**Small ribosomal subunit protein uS12 (rpsL), Proteus mirabilis [B4EYV9]**

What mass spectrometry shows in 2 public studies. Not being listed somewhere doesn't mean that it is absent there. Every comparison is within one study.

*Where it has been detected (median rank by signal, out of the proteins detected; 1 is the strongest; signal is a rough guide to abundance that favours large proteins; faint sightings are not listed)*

* biofilm (Proteus mirabilis with Enterococcus faecalis) | no. 240 of 5000 (1 study)
* biofilm (Proteus mirabilis with Escherichia coli with Enterococcus faecalis) | no. 260 of 5700 (1 study)
* biofilm (Proteus mirabilis with Escherichia coli) | no. 290 of 5300 (1 study)
* cultured cells | no. 840 of 1700 (1 study)